Non-specific serine/threonine protein kinase (TP53RK), Gallus gallus [F1NQ96]

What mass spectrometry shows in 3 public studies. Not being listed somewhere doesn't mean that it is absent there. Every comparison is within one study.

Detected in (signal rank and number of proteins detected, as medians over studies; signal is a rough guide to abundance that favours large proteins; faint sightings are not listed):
chondrogenic micromass culture [#2500 of 5900 (1 study)]
midbrain [#3700 of 5800 (1 study)]

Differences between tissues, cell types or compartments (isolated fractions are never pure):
Gallus gallus embryo cells; migrasomes (collagen) vs cell body: 1.4× lower (n=3)
Gallus gallus embryo cells; migrasomes (trypsin) vs cell body: 1.4× lower (n=2)